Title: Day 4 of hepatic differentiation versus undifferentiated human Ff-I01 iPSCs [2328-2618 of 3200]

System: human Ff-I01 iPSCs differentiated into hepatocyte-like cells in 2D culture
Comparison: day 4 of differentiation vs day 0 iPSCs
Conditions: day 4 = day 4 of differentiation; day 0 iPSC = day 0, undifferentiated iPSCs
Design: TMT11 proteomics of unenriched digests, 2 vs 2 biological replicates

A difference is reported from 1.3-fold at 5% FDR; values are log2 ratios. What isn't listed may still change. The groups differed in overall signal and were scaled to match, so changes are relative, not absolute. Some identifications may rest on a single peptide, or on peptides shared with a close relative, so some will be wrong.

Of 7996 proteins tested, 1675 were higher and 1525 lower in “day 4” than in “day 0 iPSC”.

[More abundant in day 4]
RALB, Ras-related protein Ral-B: +0.8, 2/2 agree
TAOK3, Serine/threonine-protein kinase TAO3: +0.8, 2/2 agree
MORF4L2, Mortality factor 4-like protein 2: +0.8, 2/2 agree
SPRYD7, SPRY domain-containing protein 7: +0.8, 2/2 agree
TMED8, Protein TMED8: +0.8, 2/2 agree
CACHD1, VWFA and cache domain-containing protein 1: +0.8, 2/2 agree
PACC1, Proton-activated chloride channel: +0.8, 2/2 agree
LLGL2, Lethal(2) giant larvae protein homolog 2: +0.8, 2/2 agree
ESYT2, Extended synaptotagmin-2: +0.8, 2/2 agree
EXD2, Exonuclease 3'-5' domain-containing protein 2: +0.8, 2/2 agree
DNASE2, Deoxyribonuclease-2-alpha: +0.8, 2/2 agree
OTULINL, Inactive ubiquitin thioesterase OTULINL: +0.8, 2/2 agree
EDF1, Endothelial differentiation-related factor 1: +0.8, 2/2 agree
GNA13, Guanine nucleotide-binding protein subunit alpha-13: +0.8, 2/2 agree
STARD3NL, MLN64 N-terminal domain homolog: +0.8, 2/2 agree
FHIP2B, FHF complex subunit HOOK-interacting protein 2B: +0.8, 2/2 agree
FXR2, RNA-binding protein FXR2: +0.8, 2/2 agree
TMED2, Transmembrane emp24 domain-containing protein 2: +0.8, 2/2 agree
ESCO1, N-acetyltransferase ESCO1: +0.8, 2/2 agree
VMA21, Vacuolar ATPase assembly integral membrane protein VMA21: +0.8, 2/2 agree
RGPD8, RANBP2-like and GRIP domain-containing protein 8: +0.8, 2/2 agree
PRKCQ, Protein kinase C theta type: +0.8, 2/2 agree
GPAM, Glycerol-3-phosphate acyltransferase 1, mitochondrial: +0.8, 2/2 agree
TMED4, Transmembrane emp24 domain-containing protein 4: +0.8, 2/2 agree
TMX1, Thioredoxin-related transmembrane protein 1: +0.8, 2/2 agree
RETREG3, Reticulophagy regulator 3: +0.8, 2/2 agree
DIDO1, Death-inducer obliterator 1: +0.8, 2/2 agree
ALPL, Alkaline phosphatase, tissue-nonspecific isozyme: +0.8, 2/2 agree
TMCO3, Transmembrane and coiled-coil domain-containing protein 3: +0.8, 2/2 agree
KDM5B, Lysine-specific demethylase 5B: +0.8, 2/2 agree
SRSF12, Serine/arginine-rich splicing factor 12: +0.8, 2/2 agree
ERP29, Endoplasmic reticulum resident protein 29: +0.8, 2/2 agree
PHF14, PHD finger protein 14: +0.8, 2/2 agree
MGAT2, Alpha-1,6-mannosyl-glycoprotein 2-beta-N-acetylglucosaminyltransferase: +0.8, 2/2 agree
MAVS, Mitochondrial antiviral-signaling protein: +0.8, 2/2 agree
RHBDD1, Rhomboid-related protein 4: +0.8, 2/2 agree
AK3, GTP:AMP phosphotransferase AK3, mitochondrial: +0.8, 2/2 agree
ASS1, Argininosuccinate synthase: +0.7, 2/2 agree
C1orf52, UPF0690 protein C1orf52: +0.7, 2/2 agree
C16orf58, RUS1 family protein C16orf58: +0.7, 2/2 agree
SRGAP2, SLIT-ROBO Rho GTPase-activating protein 2: +0.7, 2/2 agree
CIBAR1, CBY1-interacting BAR domain-containing protein 1: +0.7, 2/2 agree
PNPLA2, Patatin-like phospholipase domain-containing protein 2: +0.7, 2/2 agree
PON2, Serum paraoxonase/arylesterase 2: +0.7, 2/2 agree
PRKCD, Protein kinase C delta type: +0.7, 2/2 agree
PDIA6, Protein disulfide-isomerase A6: +0.7, 2/2 agree
BLVRB, Flavin reductase (NADPH): +0.7, 2/2 agree
COL6A1, Collagen alpha-1(VI) chain: +0.7, 2/2 agree
PPT2, Lysosomal thioesterase PPT2: +0.7, 2/2 agree
GOLT1B, Vesicle transport protein GOT1B: +0.7, 2/2 agree
ZNF771, Zinc finger protein 771: +0.7, 2/2 agree
ENTPD4, Ectonucleoside triphosphate diphosphohydrolase 4: +0.7, 2/2 agree
STK38, Serine/threonine-protein kinase 38: +0.7, 2/2 agree
ABCB6, ATP-binding cassette sub-family B member 6: +0.7, 2/2 agree
CREB3L2, Cyclic AMP-responsive element-binding protein 3-like protein 2: +0.7, 2/2 agree
MINPP1, Multiple inositol polyphosphate phosphatase 1: +0.7, 2/2 agree
WASH3P, Putative WAS protein family homolog 3: +0.7, 2/2 agree
AGRN, Agrin: +0.7, 2/2 agree
GOPC, Golgi-associated PDZ and coiled-coil motif-containing protein: +0.7, 2/2 agree
DIS3, Exosome complex exonuclease RRP44: +0.7, 2/2 agree
SPINT1, Kunitz-type protease inhibitor 1: +0.7, 2/2 agree
CROT, Peroxisomal carnitine O-octanoyltransferase: +0.7, 2/2 agree
CYB5R3, NADH-cytochrome b5 reductase 3: +0.7, 2/2 agree
MYSM1, Deubiquitinase MYSM1: +0.7, 2/2 agree
ZFP64, Zinc finger protein 64: +0.7, 2/2 agree
NHSL3, NHS-like protein 3: +0.7, 2/2 agree
COLGALT1, Procollagen galactosyltransferase 1: +0.7, 2/2 agree
ANKRD46, Ankyrin repeat domain-containing protein 46: +0.7, 2/2 agree
ME2, NAD-dependent malic enzyme, mitochondrial: +0.7, 2/2 agree
STOM, Stomatin: +0.7, 2/2 agree
SLC15A4, Solute carrier family 15 member 4: +0.7, 2/2 agree
SNIP1, Smad nuclear-interacting protein 1: +0.7, 2/2 agree
ZNF638, Zinc finger protein 638: +0.7, 2/2 agree
CPEB4, Cytoplasmic polyadenylation element-binding protein 4: +0.7, 2/2 agree
TOMM6, Mitochondrial import receptor subunit TOM6 homolog: +0.7, 2/2 agree
MAPK3, Mitogen-activated protein kinase 3: +0.7, 2/2 agree
MARCHF5, E3 ubiquitin-protein ligase MARCHF5: +0.7, 2/2 agree
PYCR2, Pyrroline-5-carboxylate reductase 2: +0.7, 2/2 agree
NEMF, Ribosome quality control complex subunit NEMF: +0.7, 2/2 agree
TADA2B, Transcriptional adapter 2-beta: +0.7, 2/2 agree
RAP2A, Ras-related protein Rap-2a: +0.7, 2/2 agree
TMEM165, Putative divalent cation/proton antiporter TMEM165: +0.7, 2/2 agree
C11orf57, NKAP domain containing 1: +0.7, 2/2 agree
PTPN14, Tyrosine-protein phosphatase non-receptor type 14: +0.7, 2/2 agree
COPA, Coatomer subunit alpha: +0.7, 2/2 agree
CHMP1A, Charged multivesicular body protein 1a: +0.7, 2/2 agree
SH3PXD2B, SH3 and PX domain-containing protein 2B: +0.7, 2/2 agree
EPN2, Epsin-2: +0.7, 2/2 agree
HSP90B1, Endoplasmin: +0.7, 2/2 agree
EPS8L1, Epidermal growth factor receptor kinase substrate 8-like protein 1: +0.7, 2/2 agree
TMED7, Transmembrane emp24 domain-containing protein 7: +0.7, 2/2 agree
GPAA1, GPI-anchor transamidase component GPAA1: +0.7, 2/2 agree
CDK17, Cyclin-dependent kinase 17: +0.7, 2/2 agree
RILPL1, RILP-like protein 1: +0.7, 2/2 agree
ASF1A, Histone chaperone ASF1A: +0.7, 2/2 agree
MFAP3, Microfibril-associated glycoprotein 3: +0.7, 2/2 agree
XXYLT1, Xyloside xylosyltransferase 1: +0.7, 2/2 agree
G6PC3, Glucose-6-phosphatase 3: +0.7, 2/2 agree
TMEM120A, Transmembrane protein 120A: +0.7, 2/2 agree
KIF3A, Kinesin-like protein: +0.7, 2/2 agree
MAN2A2, Alpha-mannosidase 2x: +0.7, 2/2 agree
PUS10, tRNA pseudouridine synthase Pus10: +0.7, 2/2 agree
ODR4, Protein odr-4 homolog: +0.7, 2/2 agree
KRI1, Protein KRI1 homolog: +0.7, 2/2 agree
ALG2, Alpha-1,3/1,6-mannosyltransferase ALG2: +0.7, 2/2 agree
UBE2J2, Ubiquitin-conjugating enzyme E2 J2: +0.7, 2/2 agree
SRFBP1, Serum response factor-binding protein 1: +0.7, 2/2 agree
KIF3B, Kinesin-like protein KIF3B: +0.7, 2/2 agree
KDM5A, Lysine-specific demethylase 5A: +0.7, 2/2 agree
RCOR1, REST corepressor 1: +0.7, 2/2 agree
RIPK1, Receptor-interacting serine/threonine-protein kinase 1: +0.7, 2/2 agree
PTPN1, Tyrosine-protein phosphatase non-receptor type 1: +0.7, 2/2 agree
RDH14, Retinol dehydrogenase 14: +0.7, 2/2 agree
SND1, Staphylococcal nuclease domain-containing protein 1: +0.7, 2/2 agree
MTHFD2, Bifunctional methylenetetrahydrofolate dehydrogenase/cyclohydrolase, mitochondrial: +0.7, 2/2 agree
RTN1, Reticulon-1: +0.7, 2/2 agree
ATAT1, Alpha-tubulin N-acetyltransferase 1: +0.7, 2/2 agree
PIK3R1, Phosphatidylinositol 3-kinase regulatory subunit alpha: +0.7, 2/2 agree
SYNGR2, Synaptogyrin-2: +0.7, 2/2 agree
GPX8, Probable glutathione peroxidase 8: +0.7, 2/2 agree
CYB5R1, NADH-cytochrome b5 reductase 1: +0.7, 2/2 agree
C6orf203, Uncharacterized protein C6orf203: +0.7, 2/2 agree
TYW1, S-adenosyl-L-methionine-dependent tRNA 4-demethylwyosine synthase TYW1: +0.7, 2/2 agree
SELENOM, Selenoprotein M: +0.7, 2/2 agree
RAB2B, Ras-related protein Rab-2B: +0.7, 2/2 agree
SRC, Proto-oncogene tyrosine-protein kinase Src: +0.7, 2/2 agree
DNAJB12, DnaJ homolog subfamily B member 12: +0.7, 2/2 agree
ARPC3, Actin-related protein 2/3 complex subunit 3: +0.7, 2/2 agree
RAB9A, Ras-related protein Rab-9A: +0.7, 2/2 agree
GMPPA, Mannose-1-phosphate guanylyltransferase regulatory subunit alpha: +0.7, 2/2 agree
ZFP91, E3 ubiquitin-protein ligase ZFP91: +0.7, 2/2 agree
EGFLAM, Pikachurin: +0.7, 2/2 agree
DENR, Density-regulated protein: +0.7, 2/2 agree
CAMSAP3, Calmodulin-regulated spectrin-associated protein 3: +0.7, 2/2 agree
PPP2R5A, Serine/threonine-protein phosphatase 2A 56 kDa regulatory subunit alpha isoform: +0.7, 2/2 agree
SHOC2, Leucine-rich repeat protein SHOC-2: +0.7, 2/2 agree
IGF2, Insulin-like growth factor 2: +0.7, 2/2 agree
NDC1, Nucleoporin NDC1: +0.7, 2/2 agree
MB21D2, Nucleotidyltransferase MB21D2: +0.7, 2/2 agree
TRMT10C, tRNA methyltransferase 10 homolog C: +0.7, 2/2 agree
TLE3, Transducin-like enhancer protein 3: +0.7, 2/2 agree
SAP30L, Histone deacetylase complex subunit SAP30L: +0.7, 2/2 agree
ZNF121, Zinc finger protein 121: +0.7, 2/2 agree
MYO1B, Unconventional myosin-Ib: +0.7, 2/2 agree
HSDL1, Inactive hydroxysteroid dehydrogenase-like protein 1: +0.7, 2/2 agree

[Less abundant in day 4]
HSP90AB2P, Putative heat shock protein HSP 90-beta 2: -0.6, 2/2 agree
APP, Amyloid-beta precursor protein: -0.6, 2/2 agree
ALKBH7, Alpha-ketoglutarate-dependent dioxygenase alkB homolog 7, mitochondrial: -0.6, 2/2 agree
C2CD5, C2 domain-containing protein 5: -0.6, 2/2 agree
BAG2, BAG family molecular chaperone regulator 2: -0.6, 2/2 agree
CLN5, Bis(monoacylglycero)phosphate synthase CLN5: -0.6, 2/2 agree
ZNRD2, Protein ZNRD2: -0.6, 2/2 agree
CDK2, Cyclin-dependent kinase 2: -0.6, 2/2 agree
MDH1, Malate dehydrogenase, cytoplasmic: -0.6, 2/2 agree
ATG7, Ubiquitin-like modifier-activating enzyme ATG7: -0.6, 2/2 agree
PLCG1, 1-phosphatidylinositol 4,5-bisphosphate phosphodiesterase gamma-1: -0.6, 2/2 agree
SMARCB1, SWI/SNF-related matrix-associated actin-dependent regulator of chromatin subfamily B member 1: -0.6, 2/2 agree
CNTRL, Centriolin: -0.6, 2/2 agree
SRI, Sorcin: -0.6, 2/2 agree
TNPO3, Transportin-3: -0.6, 2/2 agree
UBR4, E3 ubiquitin-protein ligase UBR4: -0.6, 2/2 agree
OXNAD1, Oxidoreductase NAD-binding domain-containing protein 1: -0.6, 2/2 agree
LANCL1, Glutathione S-transferase LANCL1: -0.6, 2/2 agree
UBL7, Ubiquitin-like protein 7: -0.6, 2/2 agree
SPAG7, Sperm-associated antigen 7: -0.6, 2/2 agree
TIMM13, Mitochondrial import inner membrane translocase subunit Tim13: -0.6, 2/2 agree
XPOT, Exportin-T: -0.6, 2/2 agree
TRIO, Triple functional domain protein: -0.6, 2/2 agree
LEPREL2, Prolyl 3-hydroxylase 3: -0.6, 2/2 agree
UBE2O, (E3-independent) E2 ubiquitin-conjugating enzyme: -0.6, 2/2 agree
SPG21, Maspardin: -0.6, 2/2 agree
SMARCC1, SWI/SNF complex subunit SMARCC1: -0.6, 2/2 agree
AHCY, Adenosylhomocysteinase: -0.6, 2/2 agree
HAUS6, HAUS augmin-like complex subunit 6: -0.6, 2/2 agree
KATNB1, Katanin p80 WD40 repeat-containing subunit B1: -0.6, 2/2 agree
MAML1, Mastermind-like protein 1: -0.6, 2/2 agree
RNF167, E3 ubiquitin-protein ligase RNF167: -0.6, 2/2 agree
EXOSC7, Exosome complex component RRP42: -0.6, 2/2 agree
WWC3, Protein WWC3: -0.6, 2/2 agree
TARS1, Threonine--tRNA ligase 1, cytoplasmic: -0.6, 2/2 agree
ACADVL, Very long-chain specific acyl-CoA dehydrogenase, mitochondrial: -0.6, 2/2 agree
RAB12, Ras-related protein Rab-12: -0.6, 2/2 agree
ITGA7, Integrin alpha-7: -0.6, 2/2 agree
AKR1A1, Aldo-keto reductase family 1 member A1: -0.6, 2/2 agree
HCFC1, Host cell factor 1: -0.6, 2/2 agree
CFAP298, Cilia- and flagella-associated protein 298: -0.6, 2/2 agree
MEAF6, Chromatin modification-related protein MEAF6: -0.6, 2/2 agree
ARMCX1, Armadillo repeat-containing X-linked protein 1: -0.6, 2/2 agree
MOCS2, Molybdopterin synthase catalytic subunit: -0.6, 2/2 agree
ANP32E, Acidic leucine-rich nuclear phosphoprotein 32 family member E: -0.6, 2/2 agree
DCPS, m7GpppX diphosphatase: -0.6, 2/2 agree
NUP155, Nuclear pore complex protein Nup155: -0.6, 2/2 agree
MTMR2, Phosphatidylinositol-3,5-bisphosphate 3-phosphatase MTMR2: -0.6, 2/2 agree
TBL3, Transducin beta-like protein 3: -0.6, 2/2 agree
FASTKD2, FAST kinase domain-containing protein 2, mitochondrial: -0.6, 2/2 agree
MDC1, Mediator of DNA damage checkpoint protein 1: -0.6, 2/2 agree
CAPN5, Calpain-5: -0.6, 2/2 agree
DHRS4, Dehydrogenase/reductase SDR family member 4: -0.6, 2/2 agree
BCKDK, [3-methyl-2-oxobutanoate dehydrogenase [lipoamide]] kinase, mitochondrial: -0.6, 2/2 agree
MTHFD1L, Monofunctional C1-tetrahydrofolate synthase, mitochondrial: -0.6, 2/2 agree
RALGAPA1, Ral GTPase-activating protein subunit alpha-1: -0.6, 2/2 agree
GSTK1, Glutathione S-transferase kappa 1: -0.6, 2/2 agree
PSAT1, Phosphoserine aminotransferase: -0.6, 2/2 agree
GINS3, DNA replication complex GINS protein PSF3: -0.6, 2/2 agree
TDP2, Tyrosyl-DNA phosphodiesterase 2: -0.6, 2/2 agree
RPA2, Replication protein A 32 kDa subunit: -0.6, 2/2 agree
NDUFC1, NADH dehydrogenase [ubiquinone] 1 subunit C1, mitochondrial: -0.6, 2/2 agree
CALD1, Caldesmon: -0.6, 2/2 agree
IFT122, Intraflagellar transport protein 122 homolog: -0.6, 2/2 agree
GNPDA1, Glucosamine-6-phosphate deaminase 1: -0.6, 2/2 agree
IRF3, Interferon regulatory factor 3: -0.6, 2/2 agree
SPAST, Spastin: -0.6, 2/2 agree
NCOR2, Nuclear receptor corepressor 2: -0.6, 2/2 agree
KIDINS220, Kinase D-interacting substrate of 220 kDa: -0.6, 2/2 agree
DUT, Deoxyuridine 5'-triphosphate nucleotidohydrolase, mitochondrial: -0.6, 2/2 agree
FABP7, Fatty acid-binding protein, brain: -0.6, 2/2 agree
PIP4K2B, Phosphatidylinositol 5-phosphate 4-kinase type-2 beta: -0.6, 2/2 agree
PRPF39, Pre-mRNA-processing factor 39: -0.6, 2/2 agree
FHIP1A, FHF complex subunit HOOK-interacting protein 1A: -0.6, 2/2 agree
FPGS, Folylpolyglutamate synthase, mitochondrial: -0.6, 2/2 agree
CPSF2, Cleavage and polyadenylation specificity factor subunit 2: -0.6, 2/2 agree
ZNF330, Zinc finger protein 330: -0.6, 2/2 agree
NAE1, NEDD8-activating enzyme E1 regulatory subunit: -0.6, 2/2 agree
RANBP9, Ran-binding protein 9: -0.6, 2/2 agree
NLRX1, NLR family member X1: -0.6, 2/2 agree
PEX5, Peroxisomal targeting signal 1 receptor: -0.6, 2/2 agree
NACA, Nascent polypeptide-associated complex subunit alpha: -0.6, 2/2 agree
CLUH, Clustered mitochondria protein homolog: -0.6, 2/2 agree
TRRAP, Transformation/transcription domain-associated protein: -0.6, 2/2 agree
ELP5, Elongator complex protein 5: -0.6, 2/2 agree
SUGT1, Protein SGT1 homolog: -0.6, 2/2 agree
PRPF38A, Pre-mRNA-splicing factor 38A: -0.6, 2/2 agree
PPM1H, Protein phosphatase 1H: -0.6, 2/2 agree
ZNF219, Zinc finger protein 219: -0.6, 2/2 agree
SPINDOC, Spindlin interactor and repressor of chromatin-binding protein: -0.6, 2/2 agree
L1TD1, LINE-1 type transposase domain-containing protein 1: -0.6, 2/2 agree
VANGL2, Vang-like protein 2: -0.6, 2/2 agree
PRMT7, Protein arginine N-methyltransferase 7: -0.6, 2/2 agree
RASAL2, Ras GTPase-activating protein nGAP: -0.6, 2/2 agree
KPNA4, Importin subunit alpha-3: -0.6, 2/2 agree
RBBP9, Serine hydrolase RBBP9: -0.6, 2/2 agree
MAP4K4, Mitogen-activated protein kinase kinase kinase kinase 4: -0.6, 2/2 agree
PRPF40B, Pre-mRNA-processing factor 40 homolog B: -0.6, 2/2 agree
NNT, NAD(P) transhydrogenase, mitochondrial: -0.6, 2/2 agree
SNCB, Beta-synuclein: -0.6, 2/2 agree
KLHDC4, Kelch domain-containing protein 4: -0.6, 2/2 agree
FAT1, Protocadherin Fat 1: -0.6, 2/2 agree
BIRC6, Dual E2 ubiquitin-conjugating enzyme/E3 ubiquitin-protein ligase BIRC6: -0.6, 2/2 agree
SRSF5, Serine/arginine-rich splicing factor 5: -0.6, 2/2 agree
PUS7, Pseudouridylate synthase 7 homolog: -0.6, 2/2 agree
NRD1, Nardilysin: -0.6, 2/2 agree
CPD, Carboxypeptidase D: -0.6, 2/2 agree
ABHD14B, Alpha/beta hydrolase domain-containing protein 14B: -0.5, 2/2 agree
GRHPR, Glyoxylate reductase/hydroxypyruvate reductase: -0.5, 2/2 agree
PUS1, tRNA pseudouridine synthase: -0.5, 2/2 agree
ASNS, Asparagine synthetase [glutamine-hydrolyzing]: -0.5, 2/2 agree
H0Y980, Uncharacterized protein: -0.5, 2/2 agree
C6orf132, Uncharacterized protein C6orf132: -0.5, 2/2 agree
HSPA9, Stress-70 protein, mitochondrial: -0.5, 2/2 agree
UBE2A, Ubiquitin-conjugating enzyme E2 A: -0.5, 2/2 agree
YWHAB, 14-3-3 protein beta/alpha: -0.5, 2/2 agree
PEPD, Xaa-Pro dipeptidase: -0.5, 2/2 agree
PGD, 6-phosphogluconate dehydrogenase, decarboxylating: -0.5, 2/2 agree
PITPNA, Phosphatidylinositol transfer protein alpha isoform: -0.5, 2/2 agree
STRAP, Serine-threonine kinase receptor-associated protein: -0.5, 2/2 agree
CASP3, Caspase-3: -0.5, 2/2 agree
PGM2L1, Glucose 1,6-bisphosphate synthase: -0.5, 2/2 agree
CZIB, CXXC motif containing zinc binding protein: -0.5, 2/2 agree
ITSN1, Intersectin-1: -0.5, 2/2 agree
ALDH6A1, Methylmalonate-semialdehyde/malonate-semialdehyde dehydrogenase [acylating], mitochondrial: -0.5, 2/2 agree
ATR, Serine/threonine-protein kinase ATR: -0.5, 2/2 agree
DNAJC9, DnaJ homolog subfamily C member 9: -0.5, 2/2 agree
CHMP3, Charged multivesicular body protein 3: -0.5, 2/2 agree
GSR, Glutathione reductase, mitochondrial: -0.5, 2/2 agree
CPS1, Carbamoyl-phosphate synthase [ammonia], mitochondrial: -0.5, 2/2 agree
NAALAD2, N-acetylated-alpha-linked acidic dipeptidase 2: -0.5, 2/2 agree
SS18L2, SS18-like protein 2: -0.5, 2/2 agree
TOR3A, Torsin-3A: -0.5, 2/2 agree
TBC1D17, TBC1 domain family member 17: -0.5, 2/2 agree
TXLNG, Gamma-taxilin: -0.5, 2/2 agree
AHDC1, Transcription factor Gibbin: -0.5, 2/2 agree
ZMYM2, Zinc finger MYM-type protein 2: -0.5, 2/2 agree
HIF1AN, Hypoxia-inducible factor 1-alpha inhibitor: -0.5, 2/2 agree
TBCD, Tubulin-specific chaperone D: -0.5, 2/2 agree
PIR, Pirin: -0.5, 2/2 agree
ABRACL, Costars family protein ABRACL: -0.5, 2/2 agree
THOC3, THO complex subunit 3: -0.5, 2/2 agree
ARL2, ADP-ribosylation factor-like protein 2: -0.5, 2/2 agree
SORD, Sorbitol dehydrogenase: -0.5, 2/2 agree
LSM14B, Protein LSM14 homolog B: -0.5, 2/2 agree
SPTBN2, Spectrin beta chain, non-erythrocytic 2: -0.5, 2/2 agree